## Sus scrofa XP_020922632.1 – membrane primary amine oxidase

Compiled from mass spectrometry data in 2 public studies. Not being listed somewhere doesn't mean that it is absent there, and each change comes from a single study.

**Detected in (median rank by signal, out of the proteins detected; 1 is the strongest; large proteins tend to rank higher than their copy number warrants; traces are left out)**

  skeletal muscle (thigh): rank 730 of 1700 (1 study)
  skeletal muscle (upper arm): rank 740 of 1600 (1 study)
  heart: rank 730 of 1300 (2 studies, 540 to 920)
  skeletal muscle: rank 970 of 1800 (2 studies, 880 to 1100)